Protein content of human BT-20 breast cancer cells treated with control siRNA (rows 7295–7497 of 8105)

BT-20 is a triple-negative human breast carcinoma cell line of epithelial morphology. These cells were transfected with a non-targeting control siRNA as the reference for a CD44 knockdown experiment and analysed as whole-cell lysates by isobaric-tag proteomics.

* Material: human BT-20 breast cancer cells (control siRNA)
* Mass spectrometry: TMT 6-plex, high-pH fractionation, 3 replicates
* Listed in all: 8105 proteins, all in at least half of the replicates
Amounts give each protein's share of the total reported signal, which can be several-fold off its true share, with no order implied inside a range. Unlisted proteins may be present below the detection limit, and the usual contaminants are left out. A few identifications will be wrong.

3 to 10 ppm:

| Symbol | Accession | Description |
| --- | --- | --- |
| ABHD5 | Q8WTS1 | 1-acylglycerol-3-phosphate O-acyltransferase ABHD5 |
| ABITRAM | Q9NX38 | Protein Abitram |
| ALG10B | Q5I7T1 | Dol-P-Glc:Glc(2)Man(9)GlcNAc(2)-PP-Dol alpha-1,2-glucosyltransferase |
| AMPD3 | Q01432 | AMP deaminase 3 |
| AP3S2 | H0YLI7 | AP-3 complex subunit sigma-2 |
| AP5S1 | Q9NUS5 | AP-5 complex subunit sigma-1 |
| APIP | Q96GX9 | Methylthioribulose-1-phosphate dehydratase |
| ARHGEF35 | A5YM69 | Rho guanine nucleotide exchange factor 35 |
| ARL13B | Q3SXY8 | ADP-ribosylation factor-like protein 13B |
| ARL6 | Q9H0F7 | ADP-ribosylation factor-like protein 6 |
| ASB6 | Q9NWX5 | Ankyrin repeat and SOCS box protein 6 |
| ATF1 | P18846 | Cyclic AMP-dependent transcription factor ATF-1 |
| ATXN7L3 | Q14CW9 | Ataxin-7-like protein 3 |
| BAZ2B | Q9UIF8 | Bromodomain adjacent to zinc finger domain protein 2B |
| BBLN | Q9BUW7 | Bublin coiled-coil protein |
| BDP1 | A6H8Y1 | Transcription factor TFIIIB component B'' homolog |
| BHLHE40 | O14503 | Class E basic helix-loop-helix protein 40 |
| BNIP3 | Q12983 | BCL2/adenovirus E1B 19 kDa protein-interacting protein 3 |
| C15orf41 | H3BS01 | CDAN1-interacting nuclease 1 |
| C1QTNF6 | Q9BXI9 | Complement C1q tumor necrosis factor-related protein 6 |
| CADPS2 | A0A087X1P3 | Calcium-dependent secretion activator 2 |
| CCDC85B | Q15834 | Coiled-coil domain-containing protein 85B |
| CCND1 | P24385 | G1/S-specific cyclin-D1 |
| CCNY | Q8ND76 | Cyclin-Y |
| CDC42EP3 | Q9UKI2 | Cdc42 effector protein 3 |
| CDC45 | O75419 | Cell division control protein 45 homolog |
| CDC7 | O00311 | Cell division cycle 7-related protein kinase |
| CDK8 | P49336 | Cyclin-dependent kinase 8 |
| CENPN | Q96H22 | Centromere protein N |
| CENPO | Q9BU64 | Centromere protein O |
| CES3 | Q6UWW8 | Carboxylesterase 3 |
| CHCHD10 | B5MBW9 | Coiled-coil-helix-coiled-coil-helix domain-containing protein 10, mitochondrial |
| CLK1 | P49759 | Dual specificity protein kinase CLK1 |
| CLK2 | P49760 | Dual specificity protein kinase CLK2 |
| CNPY4 | Q8N129 | Protein canopy homolog 4 |
| COA4 | Q9NYJ1 | Cytochrome c oxidase assembly factor 4 homolog, mitochondrial |
| COL1A1 | P02452 | Collagen alpha-1(I) chain |
| CRB3 | Q9BUF7 | Protein crumbs homolog 3 |
| CRTC1 | Q6UUV9 | CREB-regulated transcription coactivator 1 |
| CYP2J2 | P51589 | Cytochrome P450 2J2 |
| CYTH2 | Q99418 | Cytohesin-2 |
| DCLK2 | Q8N568 | Serine/threonine-protein kinase DCLK2 |
| DNMBP | Q6XZF7 | Dynamin-binding protein |
| DRAM2 | Q6UX65 | DNA damage-regulated autophagy modulator protein 2 |
| E4F1 | Q66K89 | Transcription factor E4F1 |
| EGFL7 | Q9UHF1 | Epidermal growth factor-like protein 7 |
| EMC9 | Q9Y3B6 | ER membrane protein complex subunit 9 |
| ENTPD5 | O75356 | Nucleoside diphosphate phosphatase ENTPD5 |
| ENTR1 | Q96C92 | Endosome-associated-trafficking regulator 1 |
| F13A1 | P00488 | Coagulation factor XIII A chain |
| FADS1 | O60427 | Acyl-CoA (8-3)-desaturase |
| FAM241B | Q96D05 | Protein FAM241B |
| FAM40B | A4D1K4 | Family with sequence similarity 40, member B |
| FANCF | Q9NPI8 | Fanconi anemia group F protein |
| FANCG | O15287 | Fanconi anemia group G protein |
| FANCL | Q9NW38 | E3 ubiquitin-protein ligase FANCL |
| FBXO46 | Q6PJ61 | F-box only protein 46 |
| FBXW5 | Q969U6 | F-box/WD repeat-containing protein 5 |
| FCHSD2 | E9PG19 | FCH and double SH3 domains protein 2 |
| FDX2 | Q6P4F2 | Ferredoxin-2, mitochondrial |
| FOXJ2 | Q9P0K8 | Forkhead box protein J2 |
| FRA10AC1 | Q70Z53 | Protein FRA10AC1 |
| GLRX | P35754 | Glutaredoxin-1 |
| GNAI1 | P63096 | Guanine nucleotide-binding protein G(i) subunit alpha-1 |
| GNB1L | Q9BYB4 | Guanine nucleotide-binding protein subunit beta-like protein 1 |
| GPAM | Q9HCL2 | Glycerol-3-phosphate acyltransferase 1, mitochondrial |
| GPR180 | Q86V85 | Integral membrane protein GPR180 |
| GPSM1 | Q86YR5 | G-protein-signaling modulator 1 |
| HABP4 | Q5JVS0 | Intracellular hyaluronan-binding protein 4 |
| HDAC8 | Q9BY41 | Histone deacetylase 8 |
| HEMK1 | Q9Y5R4 | MTRF1L release factor glutamine methyltransferase |
| HEMK2 | Q9Y5N5 | Methyltransferase HEMK2 |
| HIRIP3 | Q9BW71 | HIRA-interacting protein 3 |
| HYCC1 | Q9BYI3 | Hyccin |
| ICA1 | Q05084 | Islet cell autoantigen 1 |
| INAVA | Q3KP66 | Innate immunity activator protein |
| INHBB | P09529 | Inhibin beta B chain |
| IQGAP2 | Q13576 | Ras GTPase-activating-like protein IQGAP2 |
| ITPRIPL2 | Q3MIP1 | Inositol 1,4,5-trisphosphate receptor-interacting protein-like 2 |
| JRKL | Q9Y4A0 | Jerky protein homolog-like |
| KALRN | O60229 | Kalirin |
| KDM4D | Q6B0I6 | Lysine-specific demethylase 4D |
| KHDRBS3 | O75525 | KH domain-containing, RNA-binding, signal transduction-associated protein 3 |
| KHK | P50053 | Ketohexokinase |
| KIAA0586 | Q9BVV6 | Protein TALPID3 |
| KIF7 | Q2M1P5 | Kinesin-like protein KIF7 |
| LARP1B | Q659C4 | La-related protein 1B |
| LDB1 | Q86U70 | LIM domain-binding protein 1 |
| LEPROT | A0A087X0N2 | Leptin receptor gene-related protein |
| LIAS | O43766 | Lipoyl synthase, mitochondrial |
| LPIN2 | Q92539 | Phosphatidate phosphatase LPIN2 |
| LRP6 | O75581 | Low-density lipoprotein receptor-related protein 6 |
| MAP3K1 | Q13233 | Mitogen-activated protein kinase kinase kinase 1 |
| MBTD1 | Q05BQ5 | MBT domain-containing protein 1 |
| MEX3D | Q86XN8 | RNA-binding protein MEX3D |
| MOB3A | Q96BX8 | MOB kinase activator 3A |
| MPLKIP | Q8TAP9 | M-phase-specific PLK1-interacting protein |
| MR1 | Q95460 | Major histocompatibility complex class I-related protein 1 |
| MT-CO1 | P00395 | Cytochrome c oxidase subunit 1 |
| MTBP | Q96DY7 | Mdm2-binding protein |
| MUTYH | E5KP25 | A/G-specific adenine DNA glycosylase |
| MYSM1 | Q5VVJ2 | Deubiquitinase MYSM1 |
| NAA38 | Q9BRA0 | N-alpha-acetyltransferase 38, NatC auxiliary subunit |
| NFIX | Q14938 | Nuclear factor 1 X-type |
| NKAPD1 | Q6ZUT1 | Uncharacterized protein NKAPD1 |
| NME4 | F2Z2X0 | Nucleoside diphosphate kinase |
| NOTCH1 | P46531 | Neurogenic locus notch homolog protein 1 |
| ORAI1 | Q96D31 | Calcium release-activated calcium channel protein 1 |
| PANK3 | Q9H999 | Pantothenate kinase 3 |
| PDIK1L | Q8N165 | Serine/threonine-protein kinase PDIK1L |
| PDZD11 | Q5EBL8 | PDZ domain-containing protein 11 |
| PFKFB4 | Q16877 | 6-phosphofructo-2-kinase/fructose-2,6-bisphosphatase 4 |
| PGS1 | Q32NB8 | CDP-diacylglycerol--glycerol-3-phosphate 3-phosphatidyltransferase, mitochondrial |
| PHETA1 | Q8N4B1 | Sesquipedalian-1 |
| PHKG1 | Q16816 | Phosphorylase b kinase gamma catalytic chain, skeletal muscle/heart isoform |
| PLEKHB2 | B7WPA5 | Pleckstrin homology domain-containing family B member 2 |
| POU2F1 | P14859 | POU domain, class 2, transcription factor 1 |
| PPARG | P37231 | Peroxisome proliferator-activated receptor gamma |
| PPTC7 | Q8NI37 | Protein phosphatase PTC7 homolog |
| PRDM15 | P57071 | PR domain zinc finger protein 15 |
| PRKD3 | O94806 | Serine/threonine-protein kinase D3 |
| PRR14 | Q9BWN1 | Proline-rich protein 14 |
| PSMC3IP | Q9P2W1 | Homologous-pairing protein 2 homolog |
| PTGR2 | Q8N8N7 | Prostaglandin reductase 2 |
| PXYLP1 | Q8TE99 | 2-phosphoxylose phosphatase 1 |
| PYGO2 | Q9BRQ0 | Pygopus homolog 2 |
| RABIF | P47224 | Guanine nucleotide exchange factor MSS4 |
| RAMAC | Q9BTL3 | RNA guanine-N7 methyltransferase activating subunit |
| RASSF8 | Q8NHQ8 | Ras association domain-containing protein 8 |
| RBM18 | Q96H35 | Probable RNA-binding protein 18 |
| RCAN1 | E9PDJ2 | Calcipressin-1 |
| RELB | Q01201 | Transcription factor RelB |
| RGL3 | Q3MIN7 | Ral guanine nucleotide dissociation stimulator-like 3 |
| RHOQ | P17081 | Rho-related GTP-binding protein RhoQ |
| RNF139 | Q8WU17 | E3 ubiquitin-protein ligase RNF139 |
| RNF220 | Q5VTB9 | E3 ubiquitin-protein ligase RNF220 |
| RNF26 | Q9BY78 | E3 ubiquitin-protein ligase RNF26 |
| RNF41 | Q9H4P4 | E3 ubiquitin-protein ligase NRDP1 |
| RNFT1 | Q5M7Z0 | E3 ubiquitin-protein ligase RNFT1 |
| SAGE1 | Q9NXZ1 | Sarcoma antigen 1 |
| SCNN1A | P37088 | Epithelial sodium channel subunit alpha |
| SEC61A2 | Q9H9S3 | Protein transport protein Sec61 subunit alpha isoform 2 |
| SEPT5 | G3XAH0 | HCG2002594, isoform CRA_c |
| SGMS1 | Q86VZ5 | Phosphatidylcholine:ceramide cholinephosphotransferase 1 |
| SH3TC2 | Q8TF17 | SH3 domain and tetratricopeptide repeat-containing protein 2 |
| SIK2 | Q9H0K1 | Serine/threonine-protein kinase SIK2 |
| SLC12A6 | Q9UHW9 | Solute carrier family 12 member 6 |
| SLC17A5 | Q9NRA2 | Sialin |
| SLC20A1 | Q8WUM9 | Sodium-dependent phosphate transporter 1 |
| SLC25A21 | Q9BQT8 | Mitochondrial 2-oxodicarboxylate carrier |
| SLC25A52 | I3L0B8 | Solute carrier family 25 member 52 |
| SLC38A2 | Q96QD8 | Sodium-coupled neutral amino acid symporter 2 |
| SLC66A2 | Q8N2U9 | Solute carrier family 66 member 2 |
| SLFN13 | Q68D06 | Schlafen family member 13 |
| SMPDL3B | Q92485 | Acid sphingomyelinase-like phosphodiesterase 3b |
| SNTA1 | Q13424 | Alpha-1-syntrophin |
| SNX15 | Q9NRS6 | Sorting nexin-15 |
| SNX24 | A8MXB7 | Sorting nexin-24 |
| SPNS1 | H3BMF4 | Protein spinster homolog 1 |
| SPPL2B | Q8TCT7 | Signal peptide peptidase-like 2B |
| SPRED2 | C9JG63 | Sprouty-related, EVH1 domain-containing protein 2 |
| SSNA1 | O43805 | Microtubule nucleation factor SSNA1 |
| STK16 | O75716 | Serine/threonine-protein kinase 16 |
| SURF2 | Q15527 | Surfeit locus protein 2 |
| SYTL1 | Q8IYJ3 | Synaptotagmin-like protein 1 |
| TAF3 | Q5VWG9 | Transcription initiation factor TFIID subunit 3 |
| TCF4 | P15884 | Transcription factor 4 |
| TDRP | Q86YL5 | Testis development-related protein |
| TEX30 | Q5JUR7 | Testis-expressed protein 30 |
| THEM4 | Q5T1C6 | Acyl-coenzyme A thioesterase THEM4 |
| TICAM1 | Q8IUC6 | TIR domain-containing adapter molecule 1 |
| TLE6 | Q9H808 | Transducin-like enhancer protein 6 |
| TMTC2 | Q8N394 | Protein O-mannosyl-transferase TMTC2 |
| TNFAIP8L1 | Q8WVP5 | Tumor necrosis factor alpha-induced protein 8-like protein 1 |
| TNFRSF12A | Q9NP84 | Tumor necrosis factor receptor superfamily member 12A |
| TNFRSF1A | P19438 | Tumor necrosis factor receptor superfamily member 1A |
| TPST1 | O60507 | Protein-tyrosine sulfotransferase 1 |
| TRIM6 | Q9C030 | Tripartite motif-containing protein 6 |
| TSPAN2 | O60636 | Tetraspanin-2 |
| TTC7B | Q86TV6 | Tetratricopeptide repeat protein 7B |
| TTC9 | Q92623 | Tetratricopeptide repeat protein 9A |
| TUB | P50607 | Tubby protein homolog |
| TUBE1 | Q9UJT0 | Tubulin epsilon chain |
| TULP3 | O75386 | Tubby-related protein 3 |
| UBA52 | P62987 | Ubiquitin-ribosomal protein eL40 fusion protein |
| UNC13B | B1AM27 | Protein unc-13 homolog B |
| UQCC3 | Q6UW78 | Ubiquinol-cytochrome-c reductase complex assembly factor 3 |
| WDR54 | Q9H977 | WD repeat-containing protein 54 |
| XAF1 | Q6GPH4 | XIAP-associated factor 1 |
| XDH | P47989 | Xanthine dehydrogenase/oxidase |
| YBX2 | Q9Y2T7 | Y-box-binding protein 2 |
| YOD1 | Q5VVQ6 | Ubiquitin thioesterase OTU1 |
| YRDC | Q86U90 | Threonylcarbamoyl-AMP synthase |
| ZBTB1 | Q9Y2K1 | Zinc finger and BTB domain-containing protein 1 |
| ZBTB43 | O43298 | Zinc finger and BTB domain-containing protein 43 |
| ZNF184 | Q99676 | Zinc finger protein 184 |
| ZNF286A | Q9HBT8 | Zinc finger protein 286A |
| ZNF319 | Q9P2F9 | Zinc finger protein 319 |
| ZNF467 | Q7Z7K2 | Zinc finger protein 467 |
| ZNF597 | Q96LX8 | Zinc finger protein 597 |
| ZNF654 | Q8IZM8 | Zinc finger protein 654 |
| ZNHIT2 | Q9UHR6 | Zinc finger HIT domain-containing protein 2 |
| ZSCAN31 | Q96LW9 | Zinc finger and SCAN domain-containing protein 31 |